## Mus musculus SWISS-PROT:P02533

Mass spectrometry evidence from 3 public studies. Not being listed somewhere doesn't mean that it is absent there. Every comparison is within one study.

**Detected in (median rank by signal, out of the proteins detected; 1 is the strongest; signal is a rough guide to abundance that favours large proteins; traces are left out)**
cerebrospinal fluid  rank 600 of 1900 (1 study)
hippocampal neurons  rank 1700 of 8000 (1 study)
brain endothelial cells  rank 2100 of 7200 (1 study)